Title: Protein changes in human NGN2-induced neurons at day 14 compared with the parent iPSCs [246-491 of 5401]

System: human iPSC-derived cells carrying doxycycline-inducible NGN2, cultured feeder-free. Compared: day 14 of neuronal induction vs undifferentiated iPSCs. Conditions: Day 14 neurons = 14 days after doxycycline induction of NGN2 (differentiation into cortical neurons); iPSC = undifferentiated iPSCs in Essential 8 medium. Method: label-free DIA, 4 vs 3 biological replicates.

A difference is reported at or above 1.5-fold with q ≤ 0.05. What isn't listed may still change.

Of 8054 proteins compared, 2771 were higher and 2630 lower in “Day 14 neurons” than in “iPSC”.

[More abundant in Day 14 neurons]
Gene	Description	Fold change	Consistent replicates
VGF	Neurosecretory protein VGF	27-fold	4/4
TOM1L2	TOM1-like protein 2	26-fold	4/4
KIF5C	Kinesin heavy chain isoform 5C	26-fold	4/4
ATL1	Atlastin-1	26-fold	4/4
SCG3	Secretogranin-3	26-fold	4/4
GSTM3	Glutathione S-transferase Mu 3	25-fold	4/4
TMEFF1	Tomoregulin-1	25-fold	4/4
SLC8A1	Sodium/calcium exchanger 1	25-fold	4/4
TRIM46	Tripartite motif-containing protein 46	25-fold	4/4
TUBB4A	Tubulin beta-4A chain	25-fold	4/4
CORO1A	Coronin-1A	24-fold	4/4
WDR47	WD repeat-containing protein 47	24-fold	4/4
GPSM1	G-protein-signaling modulator 1	24-fold	4/4
ROBO2	Roundabout homolog 2	24-fold	4/4
PMEL	Melanocyte protein PMEL	24-fold	4/4
NIPSNAP3B	Protein NipSnap homolog 3B	23-fold	4/4
NFASC	Neurofascin	23-fold	4/4
SYN1	Synapsin-1	23-fold	4/4
NRBP2	Nuclear receptor-binding protein 2	22-fold	4/4
CRIP2	Cysteine-rich protein 2	22-fold	4/4
PLXNA3	Plexin-A3	22-fold	4/4
HECTD4	Probable E3 ubiquitin-protein ligase HECTD4	21-fold	4/4
CBARP	Voltage-dependent calcium channel beta subunit-associated regulatory protein	21-fold	4/4
PRNP	Major prion protein	21-fold	4/4
LMBRD2	G-protein coupled receptor-associated protein LMBRD2	20-fold	4/4
MAP2	Microtubule-associated protein 2	20-fold	4/4
FYN	Tyrosine-protein kinase Fyn	20-fold	4/4
SEPTIN3	Neuronal-specific septin-3	20-fold	4/4
LRFN1	Leucine-rich repeat and fibronectin type III domain-containing protein 1	20-fold	4/4
PRSS12	Neurotrypsin	20-fold	4/4
ELAVL4	ELAV-like protein 4	20-fold	4/4
DMXL2	DmX-like protein 2	19-fold	4/4
GDI1	Rab GDP dissociation inhibitor alpha	18-fold	4/4
LPGAT1	Acyl-CoA:lysophosphatidylglycerol acyltransferase 1	18-fold	4/4
SYNGR3	Synaptogyrin-3	18-fold	4/4
MAPRE3	Microtubule-associated protein RP/EB family member 3	18-fold	4/4
SYT1	Synaptotagmin-1	18-fold	4/4
PPP1R1A	Protein phosphatase 1 regulatory subunit 1A	18-fold	4/4
ENO2	Gamma-enolase	18-fold	4/4
STK32C	Serine/threonine-protein kinase 32C	17-fold	4/4
KALRN	Kalirin	17-fold	4/4
RHOB	Rho-related GTP-binding protein RhoB	17-fold	4/4
BASP1	Brain acid soluble protein 1	17-fold	4/4
TRIM3	Tripartite motif-containing protein 3	17-fold	4/4
STXBP1	Syntaxin-binding protein 1	16-fold	4/4
CADPS2	Calcium-dependent secretion activator 2	16-fold	4/4
EPM2AIP1	EPM2A-interacting protein 1	16-fold	4/4
GDPD1	Lysophospholipase D GDPD1	16-fold	4/4
CPEB2	Cytoplasmic polyadenylation element-binding protein 2	16-fold	4/4
MACROD1	ADP-ribose glycohydrolase MACROD1	16-fold	4/4
PITPNM1	Membrane-associated phosphatidylinositol transfer protein 1	16-fold	4/4
MYO5A	Unconventional myosin-Va	16-fold	4/4
TMEM35A	Novel acetylcholine receptor chaperone	16-fold	4/4
ALDH1A1	Aldehyde dehydrogenase 1A1	16-fold	4/4
JAM2	Junctional adhesion molecule B	16-fold	4/4
SNX30	Sorting nexin-30	16-fold	4/4
SIPA1L2	Signal-induced proliferation-associated 1-like protein 2	16-fold	4/4
CD47	Leukocyte surface antigen CD47	15-fold	4/4
MAP1A	Microtubule-associated protein 1A	15-fold	4/4
ACAP3	Arf-GAP with coiled-coil, ANK repeat and PH domain-containing protein 3	15-fold	4/4
EEF1A2	Elongation factor 1-alpha 2	15-fold	4/4
SCARB2	Lysosome membrane protein 2	15-fold	4/4

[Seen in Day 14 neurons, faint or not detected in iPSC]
Gene name	Protein	Replicates detected
ELAPOR2	Endosome/lysosome-associated apoptosis and autophagy regulator family member 2	4/4
RUNDC3A	RUN domain-containing protein 3A	4/4
TPPP3	Tubulin polymerization-promoting protein family member 3	4/4
FMNL1	Formin-like protein 1	4/4
POU3F3	POU domain, class 3, transcription factor 3	4/4
CELF5	CUGBP Elav-like family member 5	4/4
LRRC4B	Leucine-rich repeat-containing protein 4B	4/4
SLC4A8	Electroneutral sodium bicarbonate exchanger 1	4/4
PLPPR1	Phospholipid phosphatase-related protein type 1	4/4
OTC	Ornithine transcarbamylase, mitochondrial	4/4
RIMS3	Regulating synaptic membrane exocytosis protein 3	4/4
REEP1	Receptor expression-enhancing protein 1	4/4
EBF2	Transcription factor COE2	4/4
OPCML	Opioid-binding protein/cell adhesion molecule	4/4
PAG1	Phosphoprotein associated with glycosphingolipid-enriched microdomains 1	4/4
EBF1	Transcription factor COE1	4/4
CHGB	Secretogranin-1	4/4
XKR4	XK-related protein 4	4/4
NRCAM	Neuronal cell adhesion molecule	4/4
ST8SIA1	Alpha-N-acetylneuraminide alpha-2,8-sialyltransferase	4/4
NTNG2	Netrin-G2	4/4
MAN2B2	Epididymis-specific alpha-mannosidase	4/4
PLXNA2	Plexin-A2	4/4
RGMA	Repulsive guidance molecule A	4/4
DACH1	Dachshund homolog 1	4/4
PAK3	Serine/threonine-protein kinase PAK 3	4/4
PDE1C	Dual specificity calcium/calmodulin-dependent 3',5'-cyclic nucleotide phosphodiesterase 1C	4/4
SCN3A	Sodium channel protein type 3 subunit alpha	4/4
SLC44A3	Choline transporter-like protein 3	4/4
SYNM	Synemin	4/4
DMTN	Dematin	4/4
FSD1L	FSD1-like protein	4/4
ADAM11	Disintegrin and metalloproteinase domain-containing protein 11	4/4
SYT4	Synaptotagmin-4	4/4
SYT7	Synaptotagmin-7	4/4
BMERB1	bMERB domain-containing protein 1	4/4
MACROD2	ADP-ribose glycohydrolase MACROD2	4/4
SYT5	Synaptotagmin-5	4/4
PSD2	PH and SEC7 domain-containing protein 2	4/4
STX1A	Syntaxin-1A	4/4
CLCN4	H(+)/Cl(-) exchange transporter 4	4/4
SGIP1	SH3-containing GRB2-like protein 3-interacting protein 1	4/4
CACNB3	Voltage-dependent L-type calcium channel subunit beta-3	4/4
SPON2	Spondin-2	4/4
TVP23B	Golgi apparatus membrane protein TVP23 homolog B	4/4
COLGALT2	Procollagen galactosyltransferase 2	4/4
SVOP	Synaptic vesicle 2-related protein	4/4
MANEAL	Glycoprotein endo-alpha-1,2-mannosidase-like protein	4/4
LHFPL6	LHFPL tetraspan subfamily member 6 protein	4/4
CYP4X1	Cytochrome P450 4X1	4/4
PEX5L	PEX5-related protein	4/4
KCNA3	Potassium voltage-gated channel subfamily A member 3	4/4
PCSK2	Neuroendocrine convertase 2	4/4
SLC1A2	Excitatory amino acid transporter 2	4/4
TANC2	Protein TANC2	4/4
PRMT2	Protein arginine N-methyltransferase 2	4/4
BACE1	Beta-secretase 1	4/4
SYN3	Synapsin-3	4/4
TMEM132E	Transmembrane protein 132E	4/4
PLCL1	Inactive phospholipase C-like protein 1	4/4
ASIC4	Acid-sensing ion channel 4	4/4

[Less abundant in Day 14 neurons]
Gene	Description	Fold change	Consistent replicates
GFPT2	Glutamine--fructose-6-phosphate aminotransferase [isomerizing] 2	10-fold	4/4
SALL4	Sal-like protein 4	10-fold	4/4
FLNA	Filamin-A	10-fold	4/4
FGF2	Fibroblast growth factor 2	10-fold	4/4
PINX1	PIN2/TERF1-interacting telomerase inhibitor 1	9.9-fold	3/3
AURKB	Aurora kinase B	9.9-fold	4/4
SNAP23	Synaptosomal-associated protein 23	9.8-fold	4/4
UBE2S	Ubiquitin-conjugating enzyme E2 S	9.7-fold	4/4
FBN2	Fibrillin-2	9.5-fold	3/3
SEMA6A	Semaphorin-6A	9.2-fold	3/3
L1RE1	LINE-1 retrotransposable element ORF1 protein	9.2-fold	4/4
TPX2	Targeting protein for Xklp2	9.2-fold	4/4
SORL1	Sortilin-related receptor	9.1-fold	4/4
CHAF1A	Chromatin assembly factor 1 subunit A	9-fold	4/4
MMP14	Matrix metalloproteinase-14	9-fold	3/3
KNOP1	Lysine-rich nucleolar protein 1	9-fold	4/4
SMPDL3B	Acid sphingomyelinase-like phosphodiesterase 3b	8.9-fold	4/4
BLM	RecQ-like DNA helicase BLM	8.8-fold	4/4
KIF20A	Kinesin-like protein KIF20A	8.8-fold	4/4
WDHD1	WD repeat and HMG-box DNA-binding protein 1	8.8-fold	4/4
MASTL	Serine/threonine-protein kinase greatwall	8.7-fold	2/2
TOP2A	DNA topoisomerase 2-alpha	8.7-fold	4/4
LPP	Lipoma-preferred partner	8.5-fold	4/4
RRBP1	Ribosome-binding protein 1	8.5-fold	4/4
CCNA2	Cyclin-A2	8.4-fold	2/2
PHLDB2	Pleckstrin homology-like domain family B member 2	8.4-fold	3/3
SKA1	SKA complex subunit 1	8.3-fold	4/4
RREB1	Ras-responsive element-binding protein 1	8.2-fold	3/3
CHAF1B	Chromatin assembly factor 1 subunit B	8.2-fold	4/4
PDLIM7	PDZ and LIM domain protein 7	8.2-fold	4/4
CAPG	Macrophage-capping protein	8.1-fold	4/4
BIRC5	Baculoviral IAP repeat-containing protein 5	8.1-fold	3/3
FBN3	Fibrillin-3	8-fold	3/3
KIF11	Kinesin-like protein KIF11	7.9-fold	4/4
CENPF	Centromere protein F	7.9-fold	4/4
CDCA8	Borealin	7.8-fold	2/2
RNF181	E3 ubiquitin-protein ligase RNF181	7.7-fold	4/4
STXBP2	Syntaxin-binding protein 2	7.7-fold	4/4
KLF16	Krueppel-like factor 16	7.7-fold	4/4
UBE2T	Ubiquitin-conjugating enzyme E2 T	7.6-fold	4/4
KIF22	Kinesin-like protein KIF22	7.5-fold	4/4
CTSV	Cathepsin L2	7.5-fold	3/3
VAMP8	Vesicle-associated membrane protein 8	7.5-fold	4/4
BTF3	Transcription factor BTF3	7.5-fold	4/4
LRRFIP1	Leucine-rich repeat flightless-interacting protein 1	7.5-fold	4/4
QSER1	Glutamine and serine-rich protein 1	7.4-fold	4/4
RNF138	E3 ubiquitin-protein ligase RNF138	7.4-fold	4/4
GALNT7	N-acetylgalactosaminyltransferase 7	7.4-fold	4/4
UGT8	2-hydroxyacylsphingosine 1-beta-galactosyltransferase	7.4-fold	4/4
HMGN5	High mobility group nucleosome-binding domain-containing protein 5	7.4-fold	4/4
CHEK1	Serine/threonine-protein kinase Chk1	7.2-fold	4/4
RCC2	Protein RCC2	7.2-fold	4/4
COL18A1	Collagen alpha-1(XVIII) chain	7.2-fold	4/4
CENPH	Centromere protein H	7.2-fold	4/4
MIS18A	Protein Mis18-alpha	7.2-fold	3/3
RIF1	Telomere-associated protein RIF1	7.2-fold	4/4
MAD2L2	Mitotic spindle assembly checkpoint protein MAD2B	7.1-fold	4/4
STK26	Serine/threonine-protein kinase 26	7.1-fold	4/4
MAP7	Ensconsin	7.1-fold	4/4
KPNA2	Importin subunit alpha-1	7.1-fold	4/4
ZNF593	Zinc finger protein 593	7.1-fold	4/4

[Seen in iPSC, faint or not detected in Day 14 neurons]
Gene	Protein	Replicates detected
WWC2	Protein WWC2	3/3
GDF3	Growth/differentiation factor 3	3/3
ZNF217	Zinc finger protein 217	3/3
TSR3	18S rRNA aminocarboxypropyltransferase	3/3
PKP2	Plakophilin-2	3/3
SPTY2D1	Protein SPT2 homolog	3/3
AFF1	AF4/FMR2 family member 1	3/3
AP1S3	AP-1 complex subunit sigma-3	3/3
PPP1R13L	RelA-associated inhibitor	3/3
ZNF106	Zinc finger protein 106	3/3
TYRO3	Tyrosine-protein kinase receptor TYRO3	3/3
COX16	Cytochrome c oxidase assembly protein COX16 homolog, mitochondrial	3/3
GPR143	G-protein coupled receptor 143	3/3
HMMR	Hyaluronan mediated motility receptor	3/3
SULT1A1	Sulfotransferase 1A1	3/3
TCEAL8	Transcription elongation factor A protein-like 8	3/3
SERPING1	Plasma protease C1 inhibitor	3/3
GRB7	Growth factor receptor-bound protein 7	3/3
SASS6	Spindle assembly abnormal protein 6 homolog	3/3
NUFIP1	FMR1-interacting protein NUFIP1	3/3
RAB38	Ras-related protein Rab-38	3/3
PTPN14	Tyrosine-protein phosphatase non-receptor type 14	3/3
TRIM22	E3 ubiquitin-protein ligase TRIM22	3/3
CDC25C	M-phase inducer phosphatase 3	3/3
FAM83D	Protein FAM83D	3/3
SKA2	Spindle and kinetochore-associated protein 2	3/3
TRIM6	Tripartite motif-containing protein 6	3/3
MCM8	DNA helicase MCM8	3/3
CNMD	Leukocyte cell-derived chemotaxin 1	3/3
TEAD4	Transcriptional enhancer factor TEF-3	3/3
ZNF90	Zinc finger protein 90	3/3
ITM2A	Integral membrane protein 2A	3/3
AP1G2	AP-1 complex subunit gamma-like 2	3/3
PRR11	Proline-rich protein 11	3/3
TFAP4	Transcription factor AP-4	3/3
MME	Neprilysin	3/3
MCRIP2	MAPK regulated corepressor interacting protein 2	3/3
CDCA7	Cell division cycle-associated protein 7	3/3
DIAPH3	Protein diaphanous homolog 3	3/3
GALNT4	Polypeptide N-acetylgalactosaminyltransferase 4	3/3
PKMYT1	Membrane-associated tyrosine- and threonine-specific cdc2-inhibitory kinase	3/3
L3MBTL2	Lethal(3)malignant brain tumor-like protein 2	3/3
TPRN	Taperin	3/3
LMO7	LIM domain only protein 7	3/3
SAPCD2	Suppressor APC domain-containing protein 2	3/3
NFATC1	Nuclear factor of activated T-cells, cytoplasmic 1	3/3
FAM83F	Protein FAM83F	3/3
LEFTY1	Left-right determination factor 1	3/3
JADE2	E3 ubiquitin-protein ligase Jade-2	3/3
FIRRM	FIGNL1-interacting regulator of recombination and mitosis	3/3
TOR4A	Torsin-4A	3/3
CEP20	Centrosomal protein 20	3/3
FBXO28	F-box only protein 28	3/3
ABCG2	Broad substrate specificity ATP-binding cassette transporter ABCG2	3/3
ARHGAP42	Rho GTPase-activating protein 42	3/3
KNL1	Outer kinetochore KNL1 complex subunit KNL1	3/3
CDCP1	CUB domain-containing protein 1	3/3
TARBP1	tRNA (guanosine(18)-2'-O)-methyltransferase TARBP1	3/3
WDR62	WD repeat-containing protein 62	3/3
ICAM1	Intercellular adhesion molecule 1	3/3
CCND1	G1/S-specific cyclin-D1	3/3
TFAP2C	Transcription factor AP-2 gamma	3/3